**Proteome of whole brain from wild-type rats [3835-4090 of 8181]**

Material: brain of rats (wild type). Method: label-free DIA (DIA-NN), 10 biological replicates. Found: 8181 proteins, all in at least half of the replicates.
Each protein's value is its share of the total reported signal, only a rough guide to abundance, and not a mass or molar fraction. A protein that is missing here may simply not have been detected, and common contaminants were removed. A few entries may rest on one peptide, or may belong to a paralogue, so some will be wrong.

Gene,Accession,Share (ppm),Detected in
Cdh11,F1MAH6,17,10/10
Lmod1,A0A0G2K0D3,17,10/10
Wdr41,F7ETI3,17,10/10
Brinp1,Q925T8,17,10/10
Pycr1,D3ZXI0,17,10/10
Ahdc1,D4A5R3,17,10/10
Prpf31,D3ZI68,17,10/10
Rusf1,Q499P8,17,10/10
Sorbs3,Q5XIL4,17,10/10
Plekho1,Q5BJM5,17,10/10
Ngly1,Q5XI55,17,10/10
Gar1,Q6AYA1,17,10/10
Il6st,P40190,17,10/10
Abhd1,Q5RK23,17,10/10
Sdc4,P34901,17,10/10
Elmo1,D3ZY46,17,10/10
Siae,P82450,17,10/10
Emc10,Q6AYH6,17,10/10
Miga2,A0A0G2KAE6,17,10/10
Ddi2,A0A096MJP9,17,10/10
Stk11,D4AE59,17,10/10
Ldhd,A0A0G2K1W9,17,9/10
Ptprm,A0A0G2K8V0,17,10/10
Snx32,F1LU14,17,10/10
Gigyf2,A0A096MKC0,17,10/10
Cacnb2,Q8VGC3,17,10/10
Emc7,D3ZQL1,17,10/10
Armc8,F1M943,17,10/10
Osbpl10,F1LWM8,17,10/10
Man2c1,Q5M9I2,17,10/10
Gabra6,P30191,17,10/10
Gpatch8,F1M4M5,17,10/10
Efnb2,B2B9A9,17,10/10
Acbd5,A0FKI7,17,10/10
Tra2a,B1WC25,17,10/10
Hexd,F1LR76,17,9/10
Nkiras1,B5DFJ1,17,10/10
Ttgn1,P19814,17,10/10
Dohh,Q5PPJ4,17,10/10
Gba2,Q5M868,17,10/10
Terf2ip,Q5EAN7,17,10/10
Icmt,Q9WVM4,17,10/10
Zfyve1,D4A3T4,17,10/10
AABR07028748.1,F1M269,17,10/10
Fkbp5,Q5U2T9,17,10/10
Trim33,D3ZUM5,17,10/10
Rae1,Q3SWS8,17,10/10
Atat1,Q6MG11,17,10/10
Lrsam1,D3ZI42,17,10/10
Plppr2,Q6W5G4,17,10/10
Mrpl1,A0A0G2JUV4,17,10/10
Gpatch11,F1LV52,17,9/10
Abca3,A0A0G2K1Q8,17,10/10
Fam110b,Q5BJX5,17,10/10
Cybc1,Q6AYA6,17,10/10
Mrpl53,B2RYW4,17,10/10
Cand2,Q9R0L4,17,10/10
Nrbp2,A0A0G2JT23,17,10/10
Mon2,D3ZCG3,17,10/10
Arhgef9,Q9QX73,17,10/10
Slc2a13,Q921A2,17,10/10
Nlrx1,Q5FVQ8,17,10/10
Mcam,Q9EPF2,17,10/10
Pnma8b,D3ZQN3,17,10/10
Mtmr7,A0A0G2K1P1,17,10/10
Jph3,D3ZWH2,17,10/10
Ttc9,D3ZS76,17,10/10
Srrm1,B2RYB3,17,10/10
Cnpy4,B1WC84,17,10/10
Hs1bp3,D4A6D9,17,10/10
Triap1,D3ZY71,17,10/10
Gemin5,D3ZGD0,17,10/10
Psd2,D4ACB6,17,10/10
Ube2j1,A0A096MKH4,17,10/10
Prpsap1,Q63468,17,10/10
Mindy2,D3ZWA1,17,10/10
Tars3,Q5XI17,17,10/10
Zer1,F1LQI6,17,10/10
Kctd5,B5DEL1,17,10/10
Ago1,D4AC38,17,10/10
Spon1,P35446,17,10/10
Srp68,B2RYI2,17,10/10
Mgrn1,D3ZEH9,17,10/10
LOC100911713,D3ZMS0,17,10/10
Abtb3,D4AC89,17,10/10
Slc4a8,Q6RVG2,17,10/10
Begain,O88881,17,10/10
Fam107b,Q5U4F3,17,10/10
Clcn7,P51799,17,10/10
Cacng4,Q8VHW9,17,10/10
Usp4,B2GUZ1,17,10/10
Pak5,D4A280,17,10/10
Vwa1,Q642A6,17,10/10
Rnps1,Q6AYK1,17,10/10
Mt-nd3,P05506,17,10/10
Far1,Q66H50,16,10/10
Fgf1,P61149,16,10/10
Papss2,B5DFH4,16,10/10
Efl1,D3ZXJ5,16,10/10
Ppp1r17,Q8CJC8,16,10/10
Vamp4,A0A096MJ99,16,10/10
Polr2i,D4A531,16,10/10
Lysmd2,A0A0G2K146,16,10/10
Pisd,D3ZAW2,16,10/10
Itpkc,Q80ZG2,16,10/10
Slc25a27,Q6R5J6,16,10/10
Smarca5,F1LNL2,16,10/10
Ppcdc,D3ZZZ5,16,10/10
Nkiras2,B4F776,16,10/10
Srpra,Q3KRC3,16,10/10
Cldnd1,G3V674,16,10/10
Uros,Q5XIF2,16,10/10
Endog,Q3V5X8,16,10/10
Ctsl,P07154,16,10/10
Dap3,F7EZZ0,16,10/10
Syt9,Q925C0,16,10/10
Mrpl43,D3ZXF8,16,10/10
Slc25a32,B2GV53,16,10/10
Ccdc28a,Q498D0,16,10/10
Akap2,F1LPQ9,16,10/10
Trpv2,Q9WUD2,16,10/10
Scn8a,O88420,16,10/10
Rcan1,Q6IN33,16,10/10
Smg7,A0A0U1RRS5,16,10/10
Vps41,D3ZVH6,16,10/10
Snx19,D3ZXB9,16,10/10
Dapk3,O88764,16,10/10
Sh3bgrl2,D4ADA8,16,10/10
Edc4,Q3ZAV8,16,10/10
Plcb3,Q99JE6,16,10/10
Vasp,A0A0G2K9C0,16,10/10
Swi5,Q63ZV7,16,10/10
Rabep2,Q62835,16,10/10
Tenm4,F1LZ38,16,10/10
AABR07026291.1,Q7TQ77,16,10/10
Pex11b,Q4KM24,16,10/10
Ptprf,Q64604,16,10/10
Ksr1,D3ZHL1,16,10/10
Nbas,F1M0U5,16,10/10
C5h1orf50,D4A7G9,16,10/10
Aebp1,A2RUV9,16,10/10
Trim46,A0A0G2JXN2,16,10/10
Copg2,A0A0H2UHV9,16,10/10
Plekha1,A0A0G2K1A8,16,10/10
Ubxn4,Q5HZY0,16,10/10
Supt16h,D4A4J0,16,10/10
Cdk16,Q63686,16,10/10
Nars2,A0A0G2K7D7,16,10/10
Dmwd,F1M3D2,16,10/10
Prtfdc1,B2RYS6,16,10/10
Nagk,P81799,16,10/10
Hars2,F1M9C9,16,10/10
Get1,Q6P6S5,16,10/10
Chmp6,D3ZDR2,16,10/10
Zc3h15,Q6U6G5,16,10/10
Spred1,Q3C2P9,16,10/10
Zfp428,D4A7Q6,16,10/10
Ildr2,D3ZGJ1,16,10/10
Pcdh10,D3ZRX7,16,10/10
Dhrs1,Q6AXY8,16,10/10
Gpc4,Q642B0,16,10/10
Pfkfb2,Q9JJH5,16,10/10
Sf3b4,Q6AYL5,16,10/10
Cstf2t,M0R6B9,16,10/10
Mrpl37,Q6AXT0,16,10/10
Dstyk,Q6XUX2,16,10/10
Polr2m,Q91XQ4,16,10/10
Ttc19,D4A6D7,16,10/10
Ercc1,D3ZAQ9,16,10/10
Gopc,B4F775,16,10/10
Tubgcp3,A0A0G2JUU7,16,10/10
Atn1,P54258,16,10/10
C2cd5,D4A5B3,16,10/10
Mrpl57,B2RZD0,16,10/10
Ube2a,A0A0G2K8F7,16,10/10
Clptm1,B2RYF6,16,10/10
Rims2,Q9JIS1,16,10/10
Slc27a3,D3ZJA9,16,10/10
Ccdc6,D4AEK9,16,10/10
Washc4,D4A7I6,16,10/10
Itpr3,Q63269,16,10/10
Serpine2,G3V7Z4,16,10/10
Phospho1,G3V6P4,16,10/10
Gbf1,F1M8X9,16,10/10
Ssrp1,Q04931,16,10/10
Srpk1,A0A0U1RRU0,16,10/10
Mb21d2,D4ACS3,16,10/10
Prkaa2,Q09137,16,10/10
Coro6,Q920J3,16,10/10
Tpbg,Q5PQV5,16,10/10
Lpcat3,Q5FVN0,16,10/10
Mpped2,B1WBP0,16,10/10
Ube4b,F1M8V2,16,10/10
Trip12,F1LP64,16,10/10
Rab30,Q5BK72,16,10/10
Alg9,D3ZCW5,16,10/10
Kazn,Q5FWS6,16,10/10
Mrps28,A0A0G2K8L9,16,10/10
Tp53rkb,D3ZCD7,16,10/10
Hmbs,P19356,16,10/10
Wwc1,F1M6U0,16,10/10
Gpr37,Q9QYC6,16,10/10
Mstn,O35312,16,10/10
Npl,Q66H59,16,10/10
Grm2,P31421,16,9/10
Lyrm4,D3ZYM7,16,10/10
Mrpl50,D3ZYL4,16,10/10
Ppp1r8,B1WC70,16,10/10
Mrpl10,P0C2C4,16,10/10
Ncbp2,B1WC40,16,10/10
Bicd1,D4ADZ2,16,10/10
Gprasp1,Q920R4,16,10/10
Hscb,D3ZME7,16,10/10
Pyroxd2,Q68FT3,16,10/10
Ace,P47820,16,10/10
Gid8,Q6YDN8,16,10/10
Rnf141,Q6IV57,16,10/10
Ccdc92,D3ZBX9,16,10/10
Slc12a4,Q63632,16,10/10
C17h5orf24,M0R469,16,10/10
Echdc2,D3ZIL6,15,10/10
Spag7,D3ZCG4,15,10/10
Map4k2,D3ZXB1,15,10/10
Anapc1,F1M801,15,10/10
Kiaa1671,A0A0G2JZ88,15,10/10
Cacna1g,O54898,15,10/10
Lclat1,D3ZFF4,15,10/10
Dpf2,A0A0G2K948,15,10/10
Cartpt,P49192,15,10/10
Mast3,A0A0G2JVL3,15,10/10
Matn4,D3ZMS3,15,10/10
Usp20,D3ZLQ8,15,10/10
Map3k5,D3ZW27,15,10/10
Bod1,Q6AYJ2,15,10/10
Entpd3,Q80Z26,15,10/10
Snx15,Q4V896,15,10/10
Usp31,A0A0G2K2V3,15,10/10
Map3k10,D3ZG83,15,10/10
Thsd7a,F1MA97,15,9/10
Nrp2,O35276,15,10/10
Ncbp1,Q56A27,15,10/10
Npdc1,Q6AY81,15,10/10
Gjb6,Q6AZ42,15,10/10
Pde4d,P14270,15,10/10
Necap2,Q6P756,15,10/10
Cog6,Q68FP9,15,10/10
Rgs14,O08773,15,10/10
Gpaa1,Q6AYM8,15,10/10
Acads,P15651,15,10/10
Hsd11b1,P16232,15,10/10
Xpo5,D3ZQE8,15,10/10
Agtpbp1,A0A0G2JZV3,15,10/10
Kcnj6,P48550,15,10/10
Anapc7,D3ZIT4,15,10/10
Pkig,Q6YH22,15,10/10
Scfd1,Q62991,15,10/10